# Peptidyl-tRNA hydrolase 2, mitochondrial (PTRH2), Bos taurus

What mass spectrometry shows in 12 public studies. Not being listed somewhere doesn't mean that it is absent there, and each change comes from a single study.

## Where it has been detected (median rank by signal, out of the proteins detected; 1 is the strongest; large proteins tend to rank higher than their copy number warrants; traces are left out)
* granulosa cells: no. 900 of 4100 (1 study)
* sperm: no. 1000 of 2500 (1 study)
* rumen epithelium: no. 1400 of 3000 (1 study)
* peripheral blood lymphocytes: no. 1200 of 1900 (1 study)
* blastocyst: no. 1300 of 2200 (2 studies, 1200 to 1400)
* MDBK cells (Bos taurus with Caprine alphaherpesvirus 1): no. 1600 of 3100 (1 study)
* MDBK cells: no. 1700 of 3100 (1 study)
* kidney: no. 2500 of 5200 (1 study)
* soft palate epithelial cells (Bos taurus with Foot-and-mouth disease virus): no. 1700 of 2400 (1 study)
* anterior pituitary: no. 2300 of 3800 (1 study)
* testis: no. 2600 of 4400 (1 study)

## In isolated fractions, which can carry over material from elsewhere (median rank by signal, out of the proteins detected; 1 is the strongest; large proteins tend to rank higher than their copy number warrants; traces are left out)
* heart, mitochondria: no. 470 of 3500 (1 study)